**FA 16:0;O**

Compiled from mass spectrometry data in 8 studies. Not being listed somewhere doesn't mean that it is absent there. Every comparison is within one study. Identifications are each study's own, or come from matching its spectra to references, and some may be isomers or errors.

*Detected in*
- blood serum (Homo sapiens) — 3 studies
- blood plasma (Homo sapiens) — 1 study
- brain (Mesocricetus auratus) — 1 study
- lung (Mus musculus) — 1 study
- lung (Mus musculus with Mycobacterium tuberculosis) — 1 study
- blood plasma (Rattus norvegicus) — 1 study
- lung (Rattus norvegicus) — 1 study
- brown adipose tissue (Rattus norvegicus) — 1 study
- kidney (Rattus norvegicus) — 1 study
- cultured cells (Trypanosoma brucei brucei) — 1 study